== SDCBP (Syndecan binding protein) in Macaca mulatta ==

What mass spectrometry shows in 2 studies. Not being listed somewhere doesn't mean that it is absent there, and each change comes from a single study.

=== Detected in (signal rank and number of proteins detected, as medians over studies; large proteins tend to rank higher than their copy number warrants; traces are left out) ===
- hippocampus [#2900 of 5800 (1 study)]
- cecum [#3200 of 6500 (1 study)]
- superior temporal gyrus [#3300 of 6000 (1 study)]
- lung [#3400 of 6200 (1 study)]
- fallopian tube [#3700 of 6400 (1 study)]
- aortic arch [#3300 of 4800 (1 study)]
- spleen [#3800 of 6400 (1 study)]
- stomach [#3900 of 6600 (1 study)]
- uterus [#3300 of 4800 (1 study)]
- pituitary gland [#4200 of 7200 (1 study)]
- ileocecum [#3600 of 5300 (1 study)]
- thymus [#4300 of 6800 (1 study)]
- supramarginal gyrus [#4200 of 6200 (1 study)]
- duodenum [#4100 of 5900 (1 study)]
- adrenal gland [#4800 of 7100 (1 study)]

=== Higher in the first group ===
- aortic arch of female rhesus macaques | elderly (23-27 years) vs juvenile (3 years) | 4.1× (n=4)
- aortic arch of female rhesus macaques | elderly (23-27 years) vs young adult (7-8 years) | 3.2× (n=4)

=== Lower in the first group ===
- albumin-depleted amniotic fluid from pregnant rhesus macaques | gestation day 110 vs day 85 | 2× (n=7)
- albumin-depleted amniotic fluid from pregnant rhesus macaques | gestation day 135 vs day 85 | 2.4× (n=7)